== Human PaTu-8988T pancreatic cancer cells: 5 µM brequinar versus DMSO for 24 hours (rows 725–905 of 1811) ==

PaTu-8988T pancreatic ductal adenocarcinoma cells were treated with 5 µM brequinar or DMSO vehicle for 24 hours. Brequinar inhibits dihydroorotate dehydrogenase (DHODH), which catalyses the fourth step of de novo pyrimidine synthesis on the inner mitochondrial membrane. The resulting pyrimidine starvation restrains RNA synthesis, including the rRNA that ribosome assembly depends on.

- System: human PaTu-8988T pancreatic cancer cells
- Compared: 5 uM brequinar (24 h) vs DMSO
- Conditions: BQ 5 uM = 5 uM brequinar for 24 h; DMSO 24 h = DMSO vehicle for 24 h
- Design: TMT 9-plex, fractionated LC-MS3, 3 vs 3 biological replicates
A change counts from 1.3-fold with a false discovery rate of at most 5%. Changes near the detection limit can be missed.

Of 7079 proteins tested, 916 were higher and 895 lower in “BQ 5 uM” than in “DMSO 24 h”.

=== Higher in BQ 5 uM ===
- ADCK5 (Uncharacterized aarF domain-containing protein kinase 5); 1.5×, 3/3 agree, q=0.0005
- CKAP2 (Cytoskeleton-associated protein 2); 1.5×, 3/3 agree, q=1e-06
- NSDHL (Sterol-4-alpha-carboxylate 3-dehydrogenase, decarboxylating); 1.5×, 3/3 agree, q=2e-06
- MRC2 (C-type mannose receptor 2); 1.5×, 3/3 agree, q=3e-06
- CHTF18 (Chromosome transmission fidelity protein 18 homolog); 1.5×, 3/3 agree, q=1e-06
- MRGBP (MRG/MORF4L-binding protein); 1.5×, 3/3 agree, q=0.0002
- SLC44A1 (Choline transporter-like protein 1); 1.5×, 3/3 agree, q=2e-05
- ZFYVE21 (Zinc finger FYVE domain-containing protein 21); 1.5×, 3/3 agree, q=3e-06
- TNFAIP2 (Tumor necrosis factor alpha-induced protein 2); 1.5×, 3/3 agree, q=6e-05
- ENPP1 (Ectonucleotide pyrophosphatase/phosphodiesterase family member 1); 1.5×, 3/3 agree, q=6e-07
- MATR3 (A8MXP9_HUMAN Matrin-3); 1.5×, 3/3 agree, q=9e-06
- GLRX5 (Glutaredoxin-related protein 5, mitochondrial); 1.5×, 3/3 agree, q=1e-05
- LPCAT3 (Lysophospholipid acyltransferase 5); 1.5×, 3/3 agree, q=8e-06
- ITPR3 (Inositol 1,4,5-trisphosphate-gated calcium channel ITPR3); 1.5×, 3/3 agree, q=5e-06
- POMGNT2 (Protein O-linked-mannose beta-1,4-N-acetylglucosaminyltransferase 2); 1.5×, 3/3 agree, q=1e-05
- ECI2 (Enoyl-CoA delta isomerase 2); 1.5×, 3/3 agree, q=4e-06
- HNRNPC (Heterogeneous nuclear ribonucleoproteins C1/C2); 1.5×, 3/3 agree, q=2e-05
- PDK3 ([Pyruvate dehydrogenase (acetyl-transferring)] kinase isozyme 3, mitochondrial); 1.5×, 3/3 agree, q=3e-06
- TP53 (Cellular tumor antigen p53); 1.5×, 3/3 agree, q=2e-06
- TBCC (Tubulin-specific chaperone C); 1.5×, 3/3 agree, q=7e-06
- NFE2L1 (Endoplasmic reticulum membrane sensor NFE2L1); 1.5×, 3/3 agree, q=0.0001
- CEBPB (CCAAT/enhancer-binding protein beta); 1.5×, 3/3 agree, q=0.0001
- GZF1 (GDNF-inducible zinc finger protein 1); 1.5×, 3/3 agree, q=1e-05
- PDIA5 (Protein disulfide-isomerase A5); 1.5×, 3/3 agree, q=2e-06
- FAM76A (Protein FAM76A); 1.5×, 3/3 agree, q=7e-05
- CD99 (H7C2F2_HUMAN CD99 antigen); 1.5×, 3/3 agree, q=0.002
- BSG (Basigin); 1.5×, 3/3 agree, q=0.0001
- OGDHL (2-oxoglutarate dehydrogenase-like, mitochondrial); 1.5×, 3/3 agree, q=3e-06
- LRPAP1 (Alpha-2-macroglobulin receptor-associated protein); 1.5×, 3/3 agree, q=4e-06
- NUP210 (Nuclear pore membrane glycoprotein 210); 1.5×, 3/3 agree, q=5e-06
- DHRS4 (Dehydrogenase/reductase SDR family member 4); 1.5×, 3/3 agree, q=2e-05
- NAGLU (Alpha-N-acetylglucosaminidase); 1.5×, 3/3 agree, q=7e-05
- CYB5R3 (NADH-cytochrome b5 reductase 3); 1.5×, 3/3 agree, q=2e-06
- CMTM6 (CKLF-like MARVEL transmembrane domain-containing protein 6); 1.5×, 3/3 agree, q=4e-06
- CNPY2 (Protein canopy homolog 2); 1.5×, 3/3 agree, q=3e-05
- ULBP3 (UL16-binding protein 3); 1.5×, 3/3 agree, q=4e-05
- GNAI2 (Guanine nucleotide-binding protein G(i) subunit alpha-2); 1.5×, 3/3 agree, q=3e-06
- SETD9 (SET domain-containing protein 9); 1.5×, 3/3 agree, q=8e-05
- BSCL2 (Seipin); 1.5×, 3/3 agree, q=2e-05
- ATP2B4 (Plasma membrane calcium-transporting ATPase 4); 1.5×, 3/3 agree, q=4e-06
- SCP2 (Sterol carrier protein 2); 1.5×, 3/3 agree, q=3e-06
- SDHB (Succinate dehydrogenase [ubiquinone] iron-sulfur subunit, mitochondrial); 1.5×, 3/3 agree, q=4e-06
- FLOT2 (Flotillin-2); 1.5×, 3/3 agree, q=1e-05
- NNT (NAD(P) transhydrogenase, mitochondrial); 1.5×, 3/3 agree, q=1e-05
- FDX1 (Adrenodoxin, mitochondrial); 1.5×, 3/3 agree, q=5e-06
- TRIM68 (E3 ubiquitin-protein ligase TRIM68); 1.5×, 3/3 agree, q=6e-05
- POMGNT1 (Protein O-linked-mannose beta-1,2-N-acetylglucosaminyltransferase 1); 1.5×, 3/3 agree, q=7e-06
- DOCK6 (Dedicator of cytokinesis protein 6); 1.5×, 3/3 agree, q=2e-06
- FIS1 (Mitochondrial fission 1 protein); 1.5×, 3/3 agree, q=1e-06
- SLBP (Histone RNA hairpin-binding protein); 1.5×, 3/3 agree, q=2e-06
- ATP9A (Probable phospholipid-transporting ATPase IIA); 1.5×, 3/3 agree, q=6e-05
- NADK2 (NAD kinase 2, mitochondrial); 1.5×, 3/3 agree, q=3e-06
- PCYOX1 (Prenylcysteine oxidase 1); 1.5×, 3/3 agree, q=4e-06
- C2CD2L (Phospholipid transfer protein C2CD2L); 1.5×, 3/3 agree, q=2e-05
- CYB5A (Cytochrome b5); 1.5×, 3/3 agree, q=2e-05
- EPPK1 (Epiplakin); 1.5×, 3/3 agree, q=9e-06
- GGCX (Vitamin K-dependent gamma-carboxylase); 1.5×, 3/3 agree, q=5e-06
- TPP1 (Tripeptidyl-peptidase 1); 1.5×, 3/3 agree, q=4e-06
- ABHD12 (Lysophosphatidylserine lipase ABHD12); 1.5×, 3/3 agree, q=2e-05
- CRELD1 (Protein disulfide isomerase CRELD1); 1.5×, 3/3 agree, q=6e-06
- MBD1 (Methyl-CpG-binding domain protein 1); 1.4×, 3/3 agree, q=6e-06
- SKIC8 (Superkiller complex protein 8); 1.4×, 3/3 agree, q=3e-06
- ELAPOR2 (Endosome/lysosome-associated apoptosis and autophagy regulator family member 2); 1.4×, 3/3 agree, q=0.0001
- SKP2 (S-phase kinase-associated protein 2); 1.4×, 3/3 agree, q=5e-06
- OSTC (Oligosaccharyltransferase complex subunit OSTC); 1.4×, 3/3 agree, q=0.0004
- HDHD3 (Haloacid dehalogenase-like hydrolase domain-containing protein 3); 1.4×, 3/3 agree, q=2e-05
- CHCHD2 (Coiled-coil-helix-coiled-coil-helix domain-containing protein 2); 1.4×, 3/3 agree, q=0.0005
- TMEM43 (Transmembrane protein 43); 1.4×, 3/3 agree, q=2e-06
- GCAT (2-amino-3-ketobutyrate coenzyme A ligase, mitochondrial); 1.4×, 3/3 agree, q=7e-05
- CETN2 (Centrin-2); 1.4×, 3/3 agree, q=3e-06
- GLA (Alpha-galactosidase A); 1.4×, 3/3 agree, q=7e-06
- DLST (Dihydrolipoyllysine-residue succinyltransferase component of 2-oxoglutarate dehydrogenase complex, mitochondrial); 1.4×, 3/3 agree, q=1e-05
- HEXIM1 (Protein HEXIM1); 1.4×, 3/3 agree, q=4e-05
- B2M (Beta-2-microglobulin); 1.4×, 3/3 agree, q=7e-06
- DYNLL2 (Dynein light chain 2, cytoplasmic); 1.4×, 3/3 agree, q=4e-05
- SERPINE2 (Glia-derived nexin); 1.4×, 3/3 agree, q=3e-05
- PTDSS1 (Phosphatidylserine synthase 1); 1.4×, 3/3 agree, q=4e-05
- SLC25A4 (ADP/ATP translocase 1); 1.4×, 3/3 agree, q=4e-06
- STK35 (Serine/threonine-protein kinase 35); 1.4×, 3/3 agree, q=5e-06
- SLC25A20 (Mitochondrial carnitine/acylcarnitine carrier protein); 1.4×, 3/3 agree, q=4e-06
- SCO2 (Protein SCO2 homolog, mitochondrial); 1.4×, 3/3 agree, q=3e-05
- MXRA7 (Matrix-remodeling-associated protein 7); 1.4×, 3/3 agree, q=0.002
- NDUFS7 (NADH dehydrogenase [ubiquinone] iron-sulfur protein 7, mitochondrial); 1.4×, 3/3 agree, q=1e-05
- CMAS (N-acylneuraminate cytidylyltransferase); 1.4×, 3/3 agree, q=2e-06
- ABCB10 (ATP-binding cassette sub-family B member 10, mitochondrial); 1.4×, 3/3 agree, q=7e-06
- GTF3C6 (General transcription factor 3C polypeptide 6); 1.4×, 3/3 agree, q=0.0001
- PDP1 ([Pyruvate dehydrogenase [acetyl-transferring]]-phosphatase 1, mitochondrial); 1.4×, 3/3 agree, q=6e-06
- BCAP29 (B-cell receptor-associated protein 29); 1.4×, 3/3 agree, q=4e-05
- CES2 (Cocaine esterase); 1.4×, 3/3 agree, q=1e-05
- TLCD4 (TLC domain-containing protein 4); 1.4×, 3/3 agree, q=0.0001

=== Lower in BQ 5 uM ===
- TANC2 (Protein TANC2); 1.5×, 3/3 agree, q=8e-05
- TRIM16 (Tripartite motif-containing protein 16); 1.5×, 3/3 agree, q=0.0001
- FGD6 (FYVE, RhoGEF and PH domain-containing protein 6); 1.5×, 3/3 agree, q=3e-06
- ARHGEF28 (Rho guanine nucleotide exchange factor 28); 1.5×, 3/3 agree, q=9e-07
- RPL34 (Large ribosomal subunit protein eL34); 1.5×, 3/3 agree, q=6e-07
- ATF7IP (Activating transcription factor 7-interacting protein 1); 1.5×, 3/3 agree, q=1e-06
- MOB3A (MOB kinase activator 3A); 1.5×, 3/3 agree, q=4e-06
- NEIL3 (Endonuclease 8-like 3); 1.5×, 3/3 agree, q=2e-06
- SENP6 (Sentrin-specific protease 6); 1.5×, 3/3 agree, q=3e-06
- GTPBP4 (GTP-binding protein 4); 1.5×, 3/3 agree, q=6e-07
- ELP6 (Elongator complex protein 6); 1.5×, 3/3 agree, q=3e-06
- C2CD3 (C2 domain-containing protein 3); 1.5×, 3/3 agree, q=4e-05
- CEP135 (Centrosomal protein of 135 kDa); 1.5×, 3/3 agree, q=7e-07
- TBC1D31 (TBC1 domain family member 31); 1.5×, 3/3 agree, q=4e-06
- RBM41 (RNA-binding protein 41); 1.5×, 3/3 agree, q=0.0001
- NR2F2 (COUP transcription factor 2); 1.5×, 3/3 agree, q=7e-06
- RPL7A (Large ribosomal subunit protein eL8); 1.5×, 3/3 agree, q=3e-06
- POLR1A (DNA-directed RNA polymerase I subunit RPA1); 1.5×, 3/3 agree, q=9e-07
- MTFR2 (Mitochondrial fission regulator 2); 1.5×, 3/3 agree, q=0.0009
- ZNF706 (Zinc finger protein 706); 1.5×, 3/3 agree, q=2e-05
- RACK1 (Small ribosomal subunit protein RACK1); 1.5×, 3/3 agree, q=0.0006
- SRRD (SRR1-like protein); 1.5×, 3/3 agree, q=0.0005
- NOSIP (Nitric oxide synthase-interacting protein); 1.5×, 3/3 agree, q=2e-06
- EFCAB2 (Dynein regulatory complex protein 8); 1.5×, 3/3 agree, q=0.0001
- ZC3H3 (Zinc finger CCCH domain-containing protein 3); 1.5×, 3/3 agree, q=0.0007
- USP32 (Ubiquitin carboxyl-terminal hydrolase 32); 1.5×, 3/3 agree, q=3e-06
- MTO1 (5-taurinomethyluridine-[tRNA] synthase subunit MTO1, mitochondrial); 1.5×, 3/3 agree, q=1e-06
- CDK5RAP2 (CDK5 regulatory subunit-associated protein 2); 1.5×, 3/3 agree, q=2e-06
- NUSAP1 (Nucleolar and spindle-associated protein 1); 1.5×, 3/3 agree, q=2e-06
- GSK3B (Glycogen synthase kinase-3 beta); 1.5×, 3/3 agree, q=2e-06
- PABPC4 (Polyadenylate-binding protein 4); 1.5×, 3/3 agree, q=2e-06
- VPS13B (Intermembrane lipid transfer protein VPS13B); 1.5×, 3/3 agree, q=7e-07
- GID4 (Glucose-induced degradation protein 4 homolog); 1.5×, 3/3 agree, q=4e-06
- ELP4 (Elongator complex protein 4); 1.5×, 3/3 agree, q=3e-06
- MIER2 (Mesoderm induction early response protein 2); 1.5×, 3/3 agree, q=1e-05
- SIMC1 (SUMO-interacting motif-containing protein 1); 1.5×, 3/3 agree, q=3e-05
- PHF20 (PHD finger protein 20); 1.5×, 3/3 agree, q=8e-06
- PPAN (Suppressor of SWI4 1 homolog); 1.5×, 3/3 agree, q=3e-05
- USP37 (Ubiquitin carboxyl-terminal hydrolase 37); 1.5×, 3/3 agree, q=3e-05
- FOSL1 (Fos-related antigen 1); 1.5×, 3/3 agree, q=5e-06
- CSNK1G1 (Casein kinase I isoform gamma-1); 1.5×, 3/3 agree, q=9e-05
- RASA3 (Ras GTPase-activating protein 3); 1.5×, 3/3 agree, q=5e-07
- SRGAP1 (SLIT-ROBO Rho GTPase-activating protein 1); 1.5×, 3/3 agree, q=2e-06
- YY1AP1 (YY1-associated protein 1); 1.5×, 3/3 agree, q=1e-06
- RPSA (Small ribosomal subunit protein uS2); 1.5×, 3/3 agree, q=1e-06
- RPS4X (Small ribosomal subunit protein eS4, X isoform); 1.5×, 3/3 agree, q=1e-06
- PCGF6 (Polycomb group RING finger protein 6); 1.5×, 3/3 agree, q=0.0001
- DIAPH3 (Protein diaphanous homolog 3); 1.5×, 3/3 agree, q=1e-06
- CFAP298 (Cilia- and flagella-associated protein 298); 1.5×, 3/3 agree, q=2e-06
- UBE2T (Ubiquitin-conjugating enzyme E2 T); 1.5×, 3/3 agree, q=1e-05
- NPAT (Protein NPAT); 1.5×, 3/3 agree, q=7e-06
- SHROOM3 (Protein Shroom3); 1.5×, 3/3 agree, q=0.0004
- LIMCH1 (LIM and calponin homology domains-containing protein 1); 1.5×, 3/3 agree, q=1e-06
- RPL38 (Large ribosomal subunit protein eL38); 1.5×, 3/3 agree, q=1e-06
- NFKBIL1 (NF-kappa-B inhibitor-like protein 1); 1.5×, 3/3 agree, q=1e-05
- TMEM102 (Transmembrane protein 102); 1.5×, 3/3 agree, q=7e-05
- TAB2 (TGF-beta-activated kinase 1 and MAP3K7-binding protein 2); 1.5×, 3/3 agree, q=3e-06
- SRPK2 (SRSF protein kinase 2); 1.5×, 3/3 agree, q=1e-05
- RPL6 (Large ribosomal subunit protein eL6); 1.5×, 3/3 agree, q=1e-06
- CNOT6L (CCR4-NOT transcription complex subunit 6-like); 1.5×, 3/3 agree, q=1e-05
- RPS3A (Small ribosomal subunit protein eS1); 1.5×, 3/3 agree, q=7e-06
- CTIF (CBP80/20-dependent translation initiation factor); 1.5×, 3/3 agree, q=9e-06
- RPS11 (Small ribosomal subunit protein uS17); 1.5×, 3/3 agree, q=7e-06
- RPS6 (Small ribosomal subunit protein eS6); 1.5×, 3/3 agree, q=1e-05
- DHX33 (ATP-dependent RNA helicase DHX33); 1.5×, 3/3 agree, q=6e-05
- DENND5B (DENN domain-containing protein 5B); 1.5×, 3/3 agree, q=2e-05
- THADA (tRNA (32-2'-O)-methyltransferase regulator THADA); 1.5×, 3/3 agree, q=1e-06
- NOL12 (Nucleolar protein 12); 1.5×, 3/3 agree, q=1e-05
- BIRC6 (Dual E2 ubiquitin-conjugating enzyme/E3 ubiquitin-protein ligase BIRC6); 1.5×, 3/3 agree, q=3e-06
- MLLT10 (Protein AF-10); 1.5×, 3/3 agree, q=8e-06
- RPP25L (Ribonuclease P protein subunit p25-like protein); 1.5×, 3/3 agree, q=3e-06
- KIF18A (Kinesin-like protein KIF18A); 1.5×, 3/3 agree, q=7e-06
- RGS3 (Regulator of G-protein signaling 3); 1.5×, 3/3 agree, q=2e-05
- RPS5 (Small ribosomal subunit protein uS7); 1.5×, 3/3 agree, q=5e-06
- RPS14 (Small ribosomal subunit protein uS11); 1.5×, 3/3 agree, q=1e-06
- INO80B (INO80 complex subunit B); 1.5×, 3/3 agree, q=0.0001
- ANKS1A (Ankyrin repeat and SAM domain-containing protein 1A); 1.5×, 3/3 agree, q=9e-06
- RPS18 (Small ribosomal subunit protein uS13); 1.5×, 3/3 agree, q=1e-06
- NEO1 (Neogenin); 1.5×, 3/3 agree, q=3e-05
- FZR1 (Fizzy-related protein homolog); 1.5×, 3/3 agree, q=3e-05
- CEP76 (Centrosomal protein of 76 kDa); 1.5×, 3/3 agree, q=9e-06
- RPS17 (Small ribosomal subunit protein eS17); 1.5×, 3/3 agree, q=3e-06
- RPL9 (Large ribosomal subunit protein uL6); 1.5×, 3/3 agree, q=0.0001
- LRP8 (Low-density lipoprotein receptor-related protein 8); 1.5×, 3/3 agree, q=1e-05
- RPS15 (Small ribosomal subunit protein uS19); 1.5×, 3/3 agree, q=2e-06
- TYW1 (S-adenosyl-L-methionine-dependent tRNA 4-demethylwyosine synthase TYW1); 1.5×, 3/3 agree, q=1e-05
- AP5B1 (AP-5 complex subunit beta-1); 1.5×, 3/3 agree, q=2e-05
- DOK1 (Docking protein 1); 1.5×, 3/3 agree, q=0.0001
- RPL26 (Large ribosomal subunit protein uL24); 1.5×, 3/3 agree, q=2e-05
- XRCC3 (DNA repair protein XRCC3); 1.5×, 3/3 agree, q=0.002
- NLE1 (Notchless protein homolog 1); 1.5×, 3/3 agree, q=4e-06